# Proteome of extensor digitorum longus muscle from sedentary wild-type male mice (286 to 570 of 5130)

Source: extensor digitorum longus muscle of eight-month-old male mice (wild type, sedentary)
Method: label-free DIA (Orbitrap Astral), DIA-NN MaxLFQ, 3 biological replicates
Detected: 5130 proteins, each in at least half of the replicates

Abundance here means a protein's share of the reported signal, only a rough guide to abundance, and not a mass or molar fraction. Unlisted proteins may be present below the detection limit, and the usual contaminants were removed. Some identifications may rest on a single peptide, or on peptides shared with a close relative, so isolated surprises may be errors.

| gene | protein name | abundance (%) |
| --- | --- | --- |
| Rpl6 | Large ribosomal subunit protein eL6 | 0.039 |
| Vim/Des | Vimentin | 0.039 |
| Bgn | Biglycan | 0.039 |
| Mbp | Myelin basic protein | 0.039 |
| Ahsa1 | Activator of 90 kDa heat shock protein ATPase homolog 1 | 0.038 |
| Uqcrh | Cytochrome b-c1 complex subunit 6, mitochondrial | 0.038 |
| Hspa9 | Stress-70 protein, mitochondrial | 0.038 |
| Ndufs4 | NADH dehydrogenase [ubiquinone] iron-sulfur protein 4, mitochondrial | 0.038 |
| Tuba4a | Tubulin alpha-4A chain | 0.038 |
| Sh3bgr | SH3 domain-binding glutamic acid-rich protein | 0.038 |
| Ndufa12 | NADH dehydrogenase [ubiquinone] 1 alpha subcomplex subunit 12 | 0.037 |
| Jsrp1 | Junctional sarcoplasmic reticulum protein 1 | 0.037 |
| Ndufs5 | NADH dehydrogenase [ubiquinone] iron-sulfur protein 5 | 0.037 |
| Col6a2 | Collagen alpha-2(VI) chain | 0.036 |
| Topaz1 | Protein TOPAZ1 | 0.035 |
| Cavin1 | Caveolae-associated protein 1 | 0.035 |
| Immt | MICOS complex subunit Mic60 | 0.035 |
| Ndufa7 | NADH dehydrogenase [ubiquinone] 1 alpha subcomplex subunit 7 | 0.035 |
| Bin2/Bin1/Amph | Bridging integrator 2 | 0.035 |
| Ogn | Mimecan | 0.034 |
| Cacna2d1 | Voltage-dependent calcium channel subunit alpha-2/delta-1 | 0.034 |
| Pdlim3 | PDZ and LIM domain protein 3 | 0.034 |
| Flna/Flnc | Filamin-A | 0.034 |
| Gpd2 | Glycerol-3-phosphate dehydrogenase, mitochondrial | 0.034 |
| Cox7a1 | Cytochrome c oxidase subunit 7A1, mitochondrial | 0.034 |
| Ahsg | Alpha-2-HS-glycoprotein | 0.034 |
| Pdhx | Pyruvate dehydrogenase protein X component, mitochondrial | 0.034 |
| Capza1/Capza2 | F-actin-capping protein subunit alpha-1 | 0.034 |
| Akr1b8 | Aldose reductase-related protein 2 | 0.034 |
| Bin1 | Myc box-dependent-interacting protein 1 | 0.034 |
| Cyp2u1 | Cytochrome P450 2U1 | 0.033 |
| Phka1 | Phosphorylase b kinase regulatory subunit alpha, skeletal muscle isoform | 0.033 |
| Pfn2 | Profilin-2 | 0.033 |
| Snta1 | Alpha-1-syntrophin | 0.033 |
| Phkg1 | Phosphorylase b kinase gamma catalytic chain, skeletal muscle/heart isoform | 0.033 |
| Ndufb5 | NADH dehydrogenase [ubiquinone] 1 beta subcomplex subunit 5, mitochondrial | 0.032 |
| Pgp | Glycerol-3-phosphate phosphatase | 0.032 |
| Prdx2 | Peroxiredoxin-2 | 0.032 |
| Cox7c | Cytochrome c oxidase subunit 7C, mitochondrial | 0.032 |
| Serpinb6 | Serpin B6 | 0.032 |
| Myoz3 | Myozenin-3 | 0.032 |
| Camk2a/Camk2b/Camk2d/… | Calcium/calmodulin-dependent protein kinase type II subunit alpha | 0.031 |
| Psma1 | Proteasome subunit alpha type-1 | 0.031 |
| Vapa | Vesicle-associated membrane protein-associated protein A | 0.031 |
| Pfn1 | Profilin-1 | 0.031 |
| Prps2 | Ribose-phosphate pyrophosphokinase 2 | 0.031 |
| Lekr1 | Leucine, glutamate and lysine-rich 1 | 0.03 |
| Eno2/Eno3 | Gamma-enolase | 0.03 |
| Ivd | Isovaleryl-CoA dehydrogenase, mitochondrial | 0.03 |
| Ctsd | Cathepsin D | 0.03 |
| Tnnt1/Tnnt3 | Troponin T, slow skeletal muscle | 0.03 |
| Cacna1s | Voltage-dependent L-type calcium channel subunit alpha-1S | 0.03 |
| Ndufb11 | NADH dehydrogenase [ubiquinone] 1 beta subcomplex subunit 11, mitochondrial | 0.03 |
| Hspb6 | Heat shock protein beta-6 | 0.03 |
| Rtn4 | Reticulon-4 | 0.03 |
| Ndufs8 | NADH dehydrogenase [ubiquinone] iron-sulfur protein 8, mitochondrial | 0.03 |
| Rpl12 | Large ribosomal subunit protein uL11 | 0.03 |
| Hk2 | Hexokinase-2 | 0.03 |
| Slc25a5 | ADP/ATP translocase 2 | 0.029 |
| Coq9 | Ubiquinone biosynthesis protein COQ9, mitochondrial | 0.029 |
| Nampt | Nicotinamide phosphoribosyltransferase | 0.029 |
| Itpr3 | Inositol 1,4,5-trisphosphate-gated calcium channel ITPR3 | 0.029 |
| Serpina3k | Serine protease inhibitor A3K | 0.029 |
| Prr33 | Proline-rich protein 33 | 0.029 |
| Ndufb10 | NADH dehydrogenase [ubiquinone] 1 beta subcomplex subunit 10 | 0.029 |
| Rps20 | Small ribosomal subunit protein uS10 | 0.029 |
| Mcpt4 | Mast cell protease 4 | 0.028 |
| Samm50 | Sorting and assembly machinery component 50 homolog | 0.028 |
| Eef1d | Elongation factor 1-delta | 0.028 |
| Mybph | Myosin-binding protein H | 0.027 |
| Ndufs7 | NADH dehydrogenase [ubiquinone] iron-sulfur protein 7, mitochondrial | 0.027 |
| Rps8 | Small ribosomal subunit protein eS8 | 0.027 |
| Coq8a | Atypical kinase COQ8A, mitochondrial | 0.027 |
| Lamc1 | Laminin subunit gamma-1 | 0.027 |
| Jph2 | Junctophilin-2 | 0.027 |
| Arf4/Arf5 | ADP-ribosylation factor 4 | 0.026 |
| Tecr | Very-long-chain enoyl-CoA reductase | 0.026 |
| Decr1 | 2,4-dienoyl-CoA reductase [(3E)-enoyl-CoA-producing], mitochondrial | 0.026 |
| Hspg2 | Basement membrane-specific heparan sulfate proteoglycan core protein | 0.026 |
| Rac1/Rac2 | Ras-related C3 botulinum toxin substrate 1 | 0.026 |
| Acp1 | Low molecular weight phosphotyrosine protein phosphatase | 0.026 |
| Esd | S-formylglutathione hydrolase | 0.026 |
| Pdk2 | [Pyruvate dehydrogenase (acetyl-transferring)] kinase isozyme 2, mitochondrial | 0.026 |
| Atp5mk | ATP synthase F(0) complex subunit k, mitochondrial | 0.026 |
| Bsg | Basigin | 0.025 |
| Synpo2l | Synaptopodin 2-like protein | 0.025 |
| Rps13 | Small ribosomal subunit protein uS15 | 0.025 |
| Rps3 | Small ribosomal subunit protein uS3 | 0.025 |
| Hadh | Hydroxyacyl-coenzyme A dehydrogenase, mitochondrial | 0.025 |
| Igkc | Immunoglobulin kappa constant | 0.025 |
| Hpx | Hemopexin | 0.025 |
| Ighg2c | Immunoglobulin heavy constant gamma 2C | 0.025 |
| Rps2 | Small ribosomal subunit protein uS5 | 0.025 |
| Rpl10a | Large ribosomal subunit protein uL1 | 0.025 |
| Mtch2 | Mitochondrial carrier homolog 2 | 0.024 |
| Aldh2 | Aldehyde dehydrogenase, mitochondrial | 0.024 |
| Atp5mg | ATP synthase F(0) complex subunit g, mitochondrial | 0.024 |
| Sdhc | Succinate dehydrogenase cytochrome b560 subunit, mitochondrial | 0.024 |
| Rps11 | Small ribosomal subunit protein uS17 | 0.024 |
| Adh5 | Alcohol dehydrogenase class-3 | 0.024 |
| Naca | Nascent polypeptide-associated complex subunit alpha, muscle-specific form | 0.024 |
| Romo1 | Reactive oxygen species modulator 1 | 0.024 |
| Apool | MICOS complex subunit Mic27 | 0.023 |
| Tcap | Telethonin | 0.023 |
| Eloc | Elongin-C | 0.023 |
| Cacnb2/Cacnb4/Cacnb1 | Voltage-dependent L-type calcium channel subunit beta-2 | 0.023 |
| Pgd | 6-phosphogluconate dehydrogenase, decarboxylating | 0.023 |
| P4hb | Protein disulfide-isomerase | 0.023 |
| Rps25 | Small ribosomal subunit protein eS25 | 0.023 |
| Col12a1 | Collagen alpha-1(XII) chain | 0.023 |
| Col3a1 | Collagen alpha-1(III) chain | 0.023 |
| Mylk2 | Myosin light chain kinase 2, skeletal/cardiac muscle | 0.022 |
| Tmem109 | Voltage-gated monoatomic cation channel TMEM109 | 0.022 |
| Chchd3 | MICOS complex subunit Mic19 | 0.022 |
| Serpina1c | Alpha-1-antitrypsin 1-3 | 0.022 |
| Carnmt1 | Carnosine N-methyltransferase | 0.022 |
| Lmcd1 | LIM and cysteine-rich domains protein 1 | 0.022 |
| Prdx6 | Peroxiredoxin-6 | 0.022 |
| Capns1 | Calpain small subunit 1 | 0.022 |
| Rps9 | Small ribosomal subunit protein uS4 | 0.022 |
| Rps15 | Small ribosomal subunit protein uS19 | 0.022 |
| Rpl30 | Large ribosomal subunit protein eL30 | 0.022 |
| Fam162a | Protein FAM162A | 0.022 |
| Aqp1 | Aquaporin-1 | 0.022 |
| Tubb1/Tubb4b/Tubb5/… | Tubulin beta-1 chain | 0.021 |
| Rack1 | Small ribosomal subunit protein RACK1 | 0.021 |
| Cav1 | Caveolin-1 | 0.021 |
| Adsl | Adenylosuccinate lyase | 0.021 |
| Tpt1 | Translationally-controlled tumor protein | 0.021 |
| Atp1a2 | Sodium/potassium-transporting ATPase subunit alpha-2 | 0.021 |
| Eif4a2/Eif4a1 | Eukaryotic initiation factor 4A-II | 0.021 |
| Dhdh | Trans-1,2-dihydrobenzene-1,2-diol dehydrogenase | 0.021 |
| Actbl2 | Beta-actin-like protein 2 | 0.021 |
| Jph1 | Junctophilin-1 | 0.021 |
| Acot13 | Acyl-coenzyme A thioesterase 13 | 0.021 |
| Ndufb7 | NADH dehydrogenase [ubiquinone] 1 beta subcomplex subunit 7 | 0.021 |
| Uba1 | Ubiquitin-like modifier-activating enzyme 1 | 0.021 |
| Epm2a | Laforin | 0.02 |
| Rpl13a | Large ribosomal subunit protein uL13 | 0.02 |
| Ehd2 | EH domain-containing protein 2 | 0.02 |
| Ywhaz | 14-3-3 protein zeta/delta | 0.02 |
| Gsta4 | Glutathione S-transferase A4 | 0.02 |
| Ppp2cb/Ppp2ca | Serine/threonine-protein phosphatase 2A catalytic subunit beta isoform | 0.02 |
| Cct8 | T-complex protein 1 subunit theta | 0.02 |
| Reep5 | Receptor expression-enhancing protein 5 | 0.02 |
| Prps1 | Ribose-phosphate pyrophosphokinase 1 | 0.02 |
| Gstm5 | Glutathione S-transferase Mu 5 | 0.02 |
| Adipoq | Adiponectin | 0.019 |
| Phb2 | Prohibitin-2 | 0.019 |
| Oxct1 | Succinyl-CoA:3-ketoacid coenzyme A transferase 1, mitochondrial | 0.019 |
| Fhl3 | Four and a half LIM domains protein 3 | 0.019 |
| Spr | Sepiapterin reductase | 0.019 |
| Synm | Synemin | 0.019 |
| Micos13 | MICOS complex subunit MIC13 | 0.019 |
| Pcca | Propionyl-CoA carboxylase alpha chain, mitochondrial | 0.019 |
| Rps19 | Small ribosomal subunit protein eS19 | 0.019 |
| Prkar2a | cAMP-dependent protein kinase type II-alpha regulatory subunit | 0.019 |
| Rab1a | Ras-related protein Rab-1A | 0.018 |
| Rps3a | Small ribosomal subunit protein eS1 | 0.018 |
| Rpl14 | Large ribosomal subunit protein eL14 | 0.018 |
| Cpt2 | Carnitine O-palmitoyltransferase 2, mitochondrial | 0.018 |
| Selenbp1 | Methanethiol oxidase | 0.018 |
| Lamb2 | Laminin subunit beta-2 | 0.018 |
| Scn4b | Sodium channel regulatory subunit beta-4 | 0.018 |
| Eef1g | Elongation factor 1-gamma | 0.018 |
| Mpi | Mannose-6-phosphate isomerase | 0.018 |
| Rpl27 | Large ribosomal subunit protein eL27 | 0.018 |
| Glud1 | Glutamate dehydrogenase 1, mitochondrial | 0.018 |
| Mgst3 | Glutathione S-transferase 3, mitochondrial | 0.018 |
| Klhl40 | Kelch-like protein 40 | 0.018 |
| Speg | Striated muscle-specific serine/threonine-protein kinase | 0.018 |
| Rpl4 | Large ribosomal subunit protein uL4 | 0.018 |
| Calr | Calreticulin | 0.018 |
| Tgm2 | Protein-glutamine gamma-glutamyltransferase 2 | 0.018 |
| Prkaca/Prkacb | cAMP-dependent protein kinase catalytic subunit alpha | 0.018 |
| Atl2 | Atlastin-2 | 0.018 |
| Gnb4/Gnb1/Gnb2 | Guanine nucleotide-binding protein subunit beta-4 | 0.017 |
| Ola1 | Obg-like ATPase 1 | 0.017 |
| Comp/Thbs4 | Cartilage oligomeric matrix protein | 0.017 |
| Txn | Thioredoxin | 0.017 |
| Coq6 | Ubiquinone biosynthesis monooxygenase COQ6, mitochondrial | 0.017 |
| Hspb7 | Heat shock protein beta-7 | 0.017 |
| Hsp90b1/Hsp90ab1 | Endoplasmin | 0.017 |
| Dusp3 | Dual specificity protein phosphatase 3 | 0.017 |
| Pzp | Pregnancy zone protein | 0.017 |
| Slc16a3 | Monocarboxylate transporter 4 | 0.017 |
| Lmnb1/Lmnb2/Lmna | Lamin-B1 | 0.017 |
| Bag3 | BAG family molecular chaperone regulator 3 | 0.017 |
| Rnh1 | Ribonuclease inhibitor | 0.017 |
| Gdi2 | Rab GDP dissociation inhibitor beta | 0.017 |
| Rpl27a | Large ribosomal subunit protein uL15 | 0.016 |
| Slc37a4 | Solute carrier family 37 (glucose-6-phosphate transporter), member 4 | 0.016 |
| Atp1b2 | Sodium/potassium-transporting ATPase subunit beta-2 | 0.016 |
| Col5a3 | Collagen type V alpha 3 chain | 0.016 |
| Cndp2 | Cytosolic non-specific dipeptidase | 0.016 |
| Dhrs7c | Dehydrogenase/reductase SDR family member 7C | 0.016 |
| Aldh4a1 | Delta-1-pyrroline-5-carboxylate dehydrogenase, mitochondrial | 0.016 |
| Mif | Macrophage migration inhibitory factor | 0.016 |
| Echs1 | Enoyl-CoA hydratase, mitochondrial | 0.016 |
| Nid1 | Nidogen-1 | 0.016 |
| Hsd17b10 | 3-hydroxyacyl-CoA dehydrogenase type-2 | 0.016 |
| Ighg2b | Immunoglobulin heavy constant gamma 2B | 0.016 |
| Eif4a1 | Eukaryotic initiation factor 4A-I | 0.016 |
| Ybx1/Ybx3/Ybx2 | Y-box-binding protein 1 | 0.016 |
| Ndufa5 | NADH dehydrogenase [ubiquinone] 1 alpha subcomplex subunit 5 | 0.016 |
| Dars1 | Aspartate--tRNA ligase, cytoplasmic | 0.016 |
| Tigar | Fructose-2,6-bisphosphatase TIGAR | 0.016 |
| Hrc | Histidine-rich calcium-binding protein | 0.016 |
| Slc25a20 | Mitochondrial carnitine/acylcarnitine carrier protein | 0.016 |
| Ca2 | Carbonic anhydrase 2 | 0.016 |
| Coq10a | Coenzyme Q10A | 0.016 |
| Usp14 | Ubiquitin carboxyl-terminal hydrolase 14 | 0.016 |
| Gsto1 | Glutathione S-transferase omega-1 | 0.016 |
| Aspn | Asporin | 0.016 |
| Pdia3 | Protein disulfide-isomerase A3 | 0.016 |
| Sdr39u1 | Epimerase family protein SDR39U1 | 0.015 |
| Rpsa | Small ribosomal subunit protein uS2 | 0.015 |
| Pccb | Propionyl-CoA carboxylase beta chain, mitochondrial | 0.015 |
| Anxa2 | Annexin A2 | 0.015 |
| Cyb5r3 | NADH-cytochrome b5 reductase 3 | 0.015 |
| Actn4/Actn1/Actn2 | Alpha-actinin-4 | 0.015 |
| Plpbp | Pyridoxal phosphate homeostasis protein | 0.015 |
| Art3 | Ecto-ADP-ribosyltransferase 3 | 0.015 |
| Cd36 | Platelet glycoprotein 4 | 0.015 |
| Coro6 | Coronin-6 | 0.015 |
| Ppp2r1a | Serine/threonine-protein phosphatase 2A 65 kDa regulatory subunit A alpha isoform | 0.015 |
| Me1 | NADP-dependent malic enzyme | 0.015 |
| Fkbp4 | Peptidyl-prolyl cis-trans isomerase FKBP4 | 0.015 |
| Stip1 | Stress-induced-phosphoprotein 1 | 0.015 |
| Prx | Periaxin | 0.015 |
| Ybx3 | Y-box-binding protein 3 | 0.015 |
| Synpo | Synaptopodin | 0.015 |
| Nutf2 | Nuclear transport factor 2 | 0.015 |
| Npepps | Puromycin-sensitive aminopeptidase | 0.015 |
| Aldh1a1 | Aldehyde dehydrogenase 1A1 | 0.015 |
| Rpl17 | Large ribosomal subunit protein uL22 | 0.015 |
| Dync1h1 | Cytoplasmic dynein 1 heavy chain 1 | 0.015 |
| Dag1 | Dystroglycan 1 | 0.014 |
| Pbxip1 | Pre-B-cell leukemia transcription factor-interacting protein 1 | 0.014 |
| Rps4x | Small ribosomal subunit protein eS4 | 0.014 |
| Aamdc | Mth938 domain-containing protein | 0.014 |
| Calm1/Calm2/Calm3 | Calmodulin-1 | 0.014 |
| Casq2 | Calsequestrin-2 | 0.014 |
| Dnm1l | Dynamin-1-like protein | 0.014 |
| Txnrd1 | Thioredoxin reductase 1, cytoplasmic | 0.014 |
| Ppib | Peptidyl-prolyl cis-trans isomerase B | 0.014 |
| Clybl | Citramalyl-CoA lyase, mitochondrial | 0.014 |
| Rpl34 | Large ribosomal subunit protein eL34 | 0.014 |
| Surf4 | Surfeit locus protein 4 | 0.014 |
| Gsn | Gelsolin | 0.014 |
| Rps7 | Small ribosomal subunit protein eS7 | 0.014 |
| Rpl8 | Large ribosomal subunit protein uL2 | 0.014 |
| Arf2 | ADP-ribosylation factor 2 | 0.014 |
| Eef1b | Elongation factor 1-beta | 0.014 |
| Gars1 | Glycine--tRNA ligase | 0.014 |
| Comtd1 | Catechol O-methyltransferase domain-containing protein 1 | 0.014 |
| Dnpep | Aspartyl aminopeptidase | 0.014 |
| Ppp1r3a | Protein phosphatase 1 regulatory subunit 3A | 0.014 |
| Rpl23a | Large ribosomal subunit protein uL23 | 0.014 |
| Kpna4/Kpna3 | Importin subunit alpha-3 | 0.014 |
| Grhpr | Glyoxylate reductase/hydroxypyruvate reductase | 0.014 |
| Rpl35a | Large ribosomal subunit protein eL33 | 0.014 |
| Gart | Trifunctional purine biosynthetic protein adenosine-3 | 0.014 |
| Sms | Spermine synthase | 0.014 |
| Uggt1 | UDP-glucose:glycoprotein glucosyltransferase 1 | 0.014 |
| Myom3 | Myomesin-3 | 0.014 |
| Eif1 | Eukaryotic translation initiation factor 1 | 0.013 |
| Ube2l3 | Ubiquitin-conjugating enzyme E2 L3 | 0.013 |
| Ehd3/Ehd1 | EH domain-containing protein 3 | 0.013 |
| Naxe | NAD(P)H-hydrate epimerase | 0.013 |
| Lrpprc | Leucine-rich PPR motif-containing protein, mitochondrial | 0.013 |
| Hibadh | 3-hydroxyisobutyrate dehydrogenase, mitochondrial | 0.013 |
| Tuba8 | Tubulin alpha-8 chain | 0.013 |
| Sar1a/Sar1b | Small COPII coat GTPase SAR1A | 0.013 |
| Cbr2 | Carbonyl reductase [NADPH] 2 | 0.013 |
| Oxsr1 | Serine/threonine-protein kinase OSR1 | 0.013 |
| Fxr1 | RNA-binding protein FXR1 | 0.013 |
| Bpnt2 | Golgi-resident adenosine 3',5'-bisphosphate 3'-phosphatase | 0.013 |
| Cct4 | T-complex protein 1 subunit delta | 0.013 |
| Aldh1a7/Aldh1a1 | Aldehyde dehydrogenase, cytosolic 1 | 0.013 |
| Ak3 | GTP:AMP phosphotransferase AK3, mitochondrial | 0.013 |
| Cltc | Clathrin heavy chain 1 | 0.013 |
| Lypla1 | Acyl-protein thioesterase 1 | 0.013 |
| Rab11b/Rab11a | Ras-related protein Rab-11B | 0.013 |
| Snap23 | Synaptosomal-associated protein 23 | 0.013 |